## 20:5-AMP

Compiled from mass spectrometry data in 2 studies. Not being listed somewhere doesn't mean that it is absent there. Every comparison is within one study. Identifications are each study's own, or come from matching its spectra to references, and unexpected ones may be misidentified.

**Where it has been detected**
- PANC-1 cells (Homo sapiens); 2 studies
- MIA PaCa-2 cells (Homo sapiens); 2 studies

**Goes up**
- SCD1 knockdown vs non-targeting siRNA, both gemcitabine-resistant — human MiaPaCa2 pancreatic cancer cells — 2.1× (n=3)

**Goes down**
- gemcitabine-resistant vs parental control cells, both with non-targeting siRNA — human MiaPaCa2 pancreatic cancer cells — 1.7× (n=3)